## Insoluble proteins of mouse Neuro-2a cells: 5 µM MG132 versus DMSO for 8 h

Mouse Neuro-2a neuroblastoma cells were treated for 8 hours with 5 µM MG132 or with the DMSO solvent, and the insoluble protein fraction was compared. MG132 is a proteasome inhibitor; blocking the proteasome stops the clearance of ubiquitin-tagged proteins and promotes protein aggregation. The two cultures were labelled with different SILAC isotopes and pooled before fractionation.

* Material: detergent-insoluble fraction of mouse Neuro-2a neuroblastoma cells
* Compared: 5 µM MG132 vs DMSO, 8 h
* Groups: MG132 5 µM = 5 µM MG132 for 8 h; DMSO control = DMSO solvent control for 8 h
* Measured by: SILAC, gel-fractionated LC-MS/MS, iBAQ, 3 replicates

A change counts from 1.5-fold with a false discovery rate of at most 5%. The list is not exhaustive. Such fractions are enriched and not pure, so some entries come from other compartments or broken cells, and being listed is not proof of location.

Of 616 proteins tested, 9 were higher and none lower in “MG132 5 µM” than in “DMSO control”.

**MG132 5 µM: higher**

| symbol | name | fold | same direction in | q |
| --- | --- | --- | --- | --- |
| Maged1 | Melanoma-associated antigen D1 | 9.8× | 3/3 | 0.005 |
| Psma6 | Proteasome subunit alpha type-6 | 5.9× | 3/3 | 0.005 |
| Psma5 | Proteasome subunit alpha type-5 | 5.9× | 2/2 | 0.01 |
| Fv4 | MLV-related proviral Env polyprotein | 4.7× | 3/3 | 0.03 |
| Psmc5 | 26S proteasome regulatory subunit 8 | 4.4× | 3/3 | 0.009 |
| Ubc/Ubb/Rps27a/… | Polyubiquitin-C | 4.3× | 3/3 | 0.008 |
| Cdk1 | Cyclin-dependent kinase 1 | 3.3× | 3/3 | 0.009 |
| Psmd2 | 26S proteasome non-ATPase regulatory subunit 2 | 3.3× | 3/3 | 0.04 |
| Psmd11 | 26S proteasome non-ATPase regulatory subunit 11 | 2.6× | 3/3 | 0.05 |

Subunits of the 20S core (Psma5, Psma6) and of the 19S regulatory particle (Psmc5, Psmd2, Psmd11) gain insolubility together with polyubiquitin, consistent with ubiquitinated material and proteasomes collecting in aggregates when degradation stalls. Cdk1 and Maged1 also rise. These values describe the insoluble fraction only, so they show a change in partitioning and not necessarily in total cellular amount.